# Mus musculus Arid1b AT-rich interactive domain-containing protein 1B

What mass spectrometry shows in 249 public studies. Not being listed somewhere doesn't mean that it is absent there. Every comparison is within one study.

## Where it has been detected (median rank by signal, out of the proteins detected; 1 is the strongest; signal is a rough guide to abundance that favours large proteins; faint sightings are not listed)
- Th17 cells | #670 of 6000 (1 study)
- induced regulatory T cells | #790 of 3800 (1 study)
- spleen B cells | #1300 of 5900 (2 studies, 1200 to 1400)
- fetal liver HSPCs | #1200 of 3800 (1 study)
- embryo head | #1600 of 7400 (1 study)
- B cells | #1500 of 6000 (3 studies, 1300 to 2100)
- preMegE bone marrow progenitors | #1300 of 4200 (1 study)
- colon epithelium (Mus musculus with Citrobacter rodentium) | #1600 of 6300 (1 study)
- glomeruli | #2000 of 9700 (1 study)
- forebrain excitatory neurons | #1400 of 4700 (1 study)
- colon epithelial cells | #1800 of 6800 (3 studies, 1800 to 2800)
- activated B cells | #2100 of 7800 (2 studies, 1900 to 2200)
- podocytes | #2000 of 7400 (1 study)
- embryonic cerebral cortex | #1900 of 6200 (2 studies, 840 to 2900)
- hepatoma cells | #2200 of 8600 (1 study)
- inhibitory forebrain neurons | #1500 of 3800 (1 study)
- Hepa 1-6 cells | #2200 of 7800 (1 study)
- anterior presomitic mesoderm | #2200 of 7500 (1 study)
- somites | #2200 of 7500 (1 study)
- AML cells | #1900 of 5600 (1 study)
- posterior presomitic mesoderm | #2300 of 7400 (1 study)
- lymph node T cells | #2300 of 7000 (1 study)
- preCFU-E bone marrow progenitors | #1800 of 4400 (1 study)
- Th2 cells | #2400 of 7200 (2 studies, 2000 to 2700)
- MutuDC cells | #2300 of 6400 (1 study)
- bone marrow inflammatory monocytes | #2400 of 6700 (1 study)
- olfactory bulb | #2100 of 5200 (2 studies, 1900 to 2400)
- blood progenitor cells | #2800 of 8300 (1 study)
- skin fibroblasts | #2200 of 5400 (1 study)
- fibroblasts | #2700 of 7900 (1 study)
- pluripotent stem cells | #2600 of 7000 (1 study)
- head | #2400 of 5800 (1 study)
- striatum | #2600 of 6500 (3 studies, 2200 to 3100)
- NSC-34 cells | #2600 of 6300 (1 study)
- ovary | #2700 of 6900 (2 studies, 1800 to 3600)
- kidney glomerulus | #3100 of 8800 (1 study)
- MH22a cells | #2600 of 6300 (1 study)
- preosteoclasts | #2500 of 5600 (1 study)
- neural retina | #2700 of 6200 (2 studies, 2600 to 2700)
- CD4+ T cells | #2800 of 6600 (8 studies, middle half 1400 to 3600)
- marginal zone B cells | #2400 of 4900 (1 study)
- splenic marginal zone B cells | #2400 of 4900 (1 study)
- T cells | #2900 of 6800 (2 studies, 2100 to 3600)
- retina | #2800 of 6100 (5 studies, 1600 to 3100)
- cortical neurons | #3000 of 6900 (3 studies, 1100 to 3000)
- thymus | #3200 of 7900 (2 studies, 2800 to 3600)
- forearm bone | #2900 of 6400 (1 study)
- mast cells | #2900 of 6600 (1 study)
- neuroblastoma tumor | #3300 of 8200 (2 studies, 3200 to 3400)
- spinal cord stem cell cultures | #2600 of 4900 (1 study)
- embryo | #2800 of 5700 (1 study)
- glomerulus | #3200 of 7400 (2 studies, 2900 to 3400)
- primary neurons | #3500 of 9200 (1 study)
- lung | #3100 of 7000 (9 studies, middle half 2900 to 3600)
- glomerular endothelial cells | #2300 of 4000 (1 study)
- embryonic stem cells | #3000 of 6400 (8 studies, middle half 2600 to 4200)
- kidney medullary cells | #2400 of 4200 (1 study)
- CD8+ T cells | #3000 of 6700 (10 studies, middle half 2900 to 3800)
- mesangial cells | #2200 of 3500 (1 study)
- tenocytes | #3000 of 6200 (1 study)
- mIMCD-3 cells | #2700 of 5100 (2 studies, 2200 to 3200)
- pancreatic islets | #3500 of 8400 (3 studies, 2700 to 5400)
- neocortex | #2800 of 5100 (1 study)
- liver endothelial cells | #2500 of 4100 (1 study)
- hippocampus | #3200 of 6700 (12 studies, middle half 2400 to 3600)
- MIN6 cells | #3600 of 8300 (1 study)
- mini-oocytes | #3100 of 6000 (1 study)
- microglia | #3300 of 7000 (5 studies, 2500 to 4300)
- femur | #3200 of 6200 (1 study)
- bone marrow-derived macrophages | #3300 of 6500 (3 studies, 2100 to 3600)
- calvaria | #2700 of 4600 (1 study)
- lung neutrophils | #2600 of 4200 (1 study)
- pelvis | #3200 of 6100 (1 study)
- LLC cells | #3000 of 5500 (1 study)
- lineage-negative bone marrow cells | #2600 of 4000 (1 study)
- B16-F10 cells | #3600 of 7400 (1 study)
- pancreatic epithelial cells | #3100 of 5400 (1 study)
- forebrain | #3700 of 7600 (1 study)
- spleen | #3800 of 7800 (8 studies, middle half 3300 to 4500)
- cerebellum | #3400 of 6600 (5 studies, 1800 to 4400)
- activated splenocytes | #3000 of 5000 (1 study)
- kidney | #3500 of 6700 (7 studies, 2600 to 4600)
- hepatocytes | #3600 of 7100 (2 studies, 3100 to 4200)
- hippocampal neurons | #3900 of 8000 (1 study)
- testis | #3700 of 7200 (3 studies, 2900 to 4100)
- kidney tubules | #3600 of 6600 (1 study)
- brain | #3600 of 6600 (18 studies, middle half 2700 to 4200)
- cortex | #3700 of 6700 (1 study)
- J774A.1 cells | #3500 of 5900 (1 study)
- bone marrow | #4000 of 7600 (2 studies, 3800 to 4200)
- gastruloids | #3000 of 4400 (1 study)
- Ba/F3 cells | #3200 of 4900 (1 study)
- cerebral cortex | #3800 of 7000 (5 studies, 2500 to 4300)
- astrocytes | #3600 of 6200 (1 study)
- muscle stem cells | #3800 of 6900 (1 study)
- NIH-3T3 cells | #3800 of 6800 (3 studies, 1800 to 4300)
- spinal cord macrophages | #4200 of 8400 (1 study)
- diaphragm | #3600 of 6100 (1 study)
- paw skin | #3900 of 6900 (2 studies)
- stomach | #4100 of 7700 (2 studies, 4100 to 4200)
- brown adipose tissue | #3800 of 6600 (2 studies, 2400 to 5300)
- brain endothelial cells | #3500 of 5500 (1 study)
- embryonic fibroblasts | #3800 of 6500 (9 studies, middle half 3000 to 4100)
- peritoneal exudate cells | #3300 of 4700 (1 study)
- intestinal epithelial cells | #4000 of 7300 (1 study)
- prefrontal cortex | #3800 of 6300 (2 studies)
- γδT17 cells | #3800 of 6100 (1 study)
- liver | #3900 of 6600 (15 studies, middle half 3300 to 4400)
- immortalized bone marrow-derived macrophages | #3600 of 5600 (2 studies, 3100 to 4100)
- lung fibroblasts | #4100 of 7100 (1 study)
- heart | #3500 of 5400 (4 studies, 2900 to 4100)
- midbrain | #3500 of 5100 (1 study)
- ML-1 cells | #4100 of 7000 (1 study)
- Neuro-2a cells | #4200 of 7200 (2 studies, 3600 to 4800)
- hypothalamus | #3900 of 6000 (1 study)
- thalamus | #4700 of 8800 (1 study)
- cortical astrocytes | #4000 of 6500 (1 study)
- cytotoxic T cells | #4200 of 6700 (4 studies, 3800 to 4400)
- small intestine | #3900 of 6000 (2 studies, 3400 to 4500)
- E0771 cells | #3900 of 6000 (1 study)
- large intestine | #4400 of 7300 (1 study)
- blood myeloid cells | #4000 of 6000 (1 study)
- spinal cord | #4300 of 6900 (1 study)
- liver sinusoidal endothelial cells | #4200 of 6500 (1 study)
- thoracic aorta | #4600 of 7900 (1 study)
- hematopoietic progenitor cells | #4300 of 6600 (1 study)
- pancreatic cancer cells | #4400 of 7100 (1 study)
- adipose tissue | #4300 of 6500 (1 study)
- colon | #5000 of 8800 (3 studies, 4600 to 6400)
- IMG microglial cells | #4700 of 7700 (2 studies, 3900 to 5600)
- subcutaneous white adipose tissue | #4600 of 7100 (2 studies, 4200 to 5000)
- gonadal white adipocytes | #4800 of 7600 (1 study)
- gonadal adipose tissue | #4400 of 6400 (1 study)
- N9 microglia | #4400 of 6300 (1 study)
- epididymal white adipose tissue | #4500 of 6700 (2 studies, 4100 to 5000)
- C2C12 cells | #4700 of 7200 (1 study)
- round spermatids | #4700 of 7000 (1 study)
- dorsal root ganglion | #5300 of 8800 (2 studies, 5200 to 5400)
- subcutaneous adipose tissue | #5300 of 8700 (1 study)
- spermatogonia | #4800 of 7300 (1 study)
- pancreas | #5200 of 7900 (1 study)
- visceral adipose tissue | #5600 of 8700 (1 study)

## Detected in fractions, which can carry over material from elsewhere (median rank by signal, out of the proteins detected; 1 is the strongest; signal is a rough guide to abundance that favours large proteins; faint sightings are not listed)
- embryonic fibroblasts, chromatin gradient fraction 2 | #59 of 1900 (1 study)
- forebrain excitatory neurons, nucleus | #160 of 2100 (1 study)
- brain, pericentric heterochromatin | #540 of 2800 (1 study)
- embryonic stem cells, nucleus | #700 of 3100 (1 study)
- brain, nucleus | #760 of 3100 (1 study)
- early differentiated embryonic stem cells, chromatin | #910 of 4200 (1 study)
- pluripotent stem cells, chromatin | #1200 of 5600 (1 study)
- C2C12 cells, nucleus | #1300 of 5800 (1 study)
- embryonic stem cells, chromatin | #1300 of 5400 (2 studies, 720 to 2000)
- hippocampus, cytosol | #2300 of 7800 (1 study)

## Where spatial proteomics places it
- nucleus, including nuclear pore complex | cortical neurons

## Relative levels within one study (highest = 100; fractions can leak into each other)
- microglia 100, cultured microglia 20, BV-2 cells 5
- fractions of neural stem cells: nucleus 100, whole 23, cytosol 8

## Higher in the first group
- EpCAM+ colonic epithelial cells sorted from distal colon of C57BL/6 mice | wild-type C. rodentium-attached cells (6 dpi) vs uninfected | 1.4-fold (n=3)
- EpCAM+ colonic epithelial cells sorted from distal colon of C57BL/6 mice | CRM12 C. rodentium-attached cells (6 dpi) vs uninfected | 1.4-fold (n=3)
- mouse E14Tg2a embryonic stem cells | CHIR99021 only (PD0325901 withdrawn) for 1 day vs 2iL | 3.1-fold (n=3)
- mouse E14Tg2a embryonic stem cells | PD0325901 only (CHIR99021 withdrawn) for 3 days vs 2iL | 3.9-fold (n=3)
- 46C mouse embryonic stem cells | 2i + LIF medium vs serum + LIF medium | 1.5-fold (n=2)
- mouse embryonic stem cell-derived gastruloids | 48 h vs 0 h | 2.4-fold (n=3)
- mouse embryonic stem cell-derived gastruloids | 72 h vs 0 h | 3-fold (n=3)
- mouse embryonic stem cell-derived gastruloids | 96 h vs 0 h | 3.9-fold (n=3)
- mouse embryonic stem cell-derived gastruloids | 120 h vs 0 h | 3.5-fold (n=3)
- oocyte-like cells (mini-oocytes) induced in culture from mouse embryonic stem cells vs fully grown oocytes collected from ovaries of mice | 4F mini-oocytes (day 21) vs in vivo fully grown oocytes | 2.3-fold (n=3)
- NIH3T3 mouse fibroblast stable clones expressing human Erk1 | day 3 vs day 1 after plating, Erk1 R84S | 2.3-fold (n=3)
- primary hepatocytes isolated from liver of adult male C57BL/6NTac mice and 2D-cultured vs liver of adult male C57BL/6NTac mice | 24 h 2D culture of primary hepatocytes vs whole liver | 3.1-fold (n=8)
- sorted male germ cells from mouse testis | early diplotene vs late pachytene spermatocytes | 11-fold (n=3)

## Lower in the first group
- primary B cells from mouse lymph nodes, activated in culture | LPS + IL-4 stimulation vs naive | 1.9-fold (n=3)
- B cells purified from lymph nodes of adult C57BL/6 mice | anti-IgM (40 h) vs naive | 2.6-fold (n=3)
- B cells purified from lymph nodes of adult C57BL/6 mice | anti-IgM + anti-CD40 (40 h) vs naive | 3-fold (n=3)
- B cells purified from lymph nodes of adult C57BL/6 mice | anti-IgM + anti-CD40 + IL-4 (40 h) vs naive | 2-fold (n=3)
- B cells purified from lymph nodes of adult C57BL/6 mice | anti-IgM + IL-4 (40 h) vs naive | 1.6-fold (n=3)
- membrane fraction of bone marrow cells from INR leukemic mice co-cultured with bone marrow endothelial cells | Compound 27 Elovl1 inhibitor (7 days) vs vehicle | 2.9-fold (n=3)
- primary CD4+ T cells from mice transduced with an empty vector | CD3/CD28 activation for 48 h vs non-stimulated, empty vector | 1.6-fold (n=4)
- CD8+ T cells from wild-type mice | CD3/CD28 stimulation for 48 h vs not stimulated, Foxk1 knockout | 1.6-fold (n=4)
- mouse embryonic fibroblasts and early iPSC colonies during reprogramming with Yamanaka factors | day 3 vs day 0 of reprogramming, wild-type | 1.7-fold (n=3)
- mouse embryonic fibroblasts and early iPSC colonies during reprogramming with Yamanaka factors | day 3 vs day 0 of reprogramming, CYLD-deficient | 2-fold (n=3)
- mouse embryonic stem cells (E14TG2a) differentiated towards epiblast-like cells | 48 h of epiblast-like cell induction vs untreated | 2.1-fold (n=4)
- mouse E14Tg2a embryonic stem cells | epiblast-like stem cells (72 h) vs 2iL ground state | quantified only in 2iL ground state (n=3)
- mouse E14Tg2a embryonic stem cells | 2iL to serum/LIF for 3 days vs 2iL | quantified only in 2iL ground state (n=3)
- mouse E14Tg2a embryonic stem cells | 2iL to serum/LIF for 7 days vs 2iL | quantified only in 2iL ground state (n=3)
- kidney of C57BL/6J mice | 4 weeks vs 1 week of age | 1.8-fold (n=10)
- mouse kidney medullary (KM) cells | ethanol vs untreated, in Bbs4 knockout cells | 2.8-fold (n=3)
- livers of adult female mice after 24 h fasting | hepatocyte Tsc1 knockout with RagA GTP vs wild type | 1.4-fold (n=4)
- cultured primary mouse mast cells | IL-4 and IL-33 vs untreated | 1.6-fold (n=4)
- cultured primary mouse mast cells | IgE, IL-4 and IL-33 vs untreated | 1.9-fold (n=4)
- pancreatic islets of female mice | beta-cell Vps41 knockout vs floxed control | 1.6-fold (n=3)
- sorted male germ cells from mouse testis | round spermatids vs late diplotene spermatocytes | 2-fold (n=3)
- sorted male germ cells from mouse testis | zygotene vs leptotene spermatocytes | 2.2-fold (n=3)

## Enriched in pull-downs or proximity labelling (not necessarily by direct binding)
- streptavidin pull-downs from mouse embryonic stem cells expressing a p300 proximity-labelling fusion | biotin-labelled p300 proximity pull-down vs no-biotin control | quantified only in Plus biotin (n=6)
- streptavidin pull-downs from mouse gastruloids expressing a p300 proximity-labelling fusion | biotin-labelled p300 proximity pull-down vs no-biotin control | 15-fold (n=3)

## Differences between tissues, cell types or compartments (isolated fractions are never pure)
- mouse neural stem cells | nucleus vs whole cell input | 4.4-fold higher (n=4)
- mouse neural stem cells | nucleus vs cytosol | 12-fold higher (n=4)
- Mus musculus | podocytes vs endothelial cells | 1.8-fold lower (n=5)
- Mus musculus | preCFU-E vs preMegE, both wild type | 2-fold lower (n=3)

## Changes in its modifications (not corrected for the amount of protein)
- S1104 phosphorylation (E9Q4N7): hippocampus of adult male C57BL/6N mice | pilocarpine-induced status epilepticus vs mock treatment, both 4 h after, diazepam given to both | 1.4-fold higher (n=4)
- S1567 phosphorylation (E9Q4N7): mouse 3T3-L1 adipocytes differentiated in culture | insulin (100 nM, 10 min) vs no insulin, in dexamethasone-treated cells | 1.6-fold higher (n=4)
- S1567 phosphorylation (E9Q4N7): mouse 3T3-L1 adipocytes differentiated in culture | TNF vs untreated, both insulin-stimulated | 1.7-fold lower (n=4)
- S1567 phosphorylation (E9Q4N7): mouse 3T3-L1 adipocytes differentiated in culture | dexamethasone vs untreated, both unstimulated | 1.9-fold lower (n=4)
- S1567 phosphorylation (E9Q4N7): mouse 3T3-L1 adipocytes differentiated in culture | TNF vs untreated, both unstimulated | 2-fold lower (n=4)
- S1612 phosphorylation (E9Q4N7): mouse embryonic stem cells grown in SILAC medium | etoposide (0.5 µM, 4 h) vs untreated | 3.7-fold lower (n=2)
- S1625 phosphorylation (E9Q4N7): ULK1/ULK2 double knockout mouse embryonic fibroblasts | HBSS starvation (1 h) vs fed DMEM, in ULK1-re-expressing cells | 1.6-fold lower (n=5)
- S1818 phosphorylation (E9Q4N7): mouse embryonic stem cells (E14TG2a) differentiated towards epiblast-like cells | 72 h of epiblast-like cell induction vs untreated | 2.5-fold lower (n=4)
- S1819 phosphorylation (E9Q4N7): mouse embryonic stem cells (E14TG2a) differentiated towards epiblast-like cells | 72 h of epiblast-like cell induction vs untreated | 1.9-fold lower (n=4)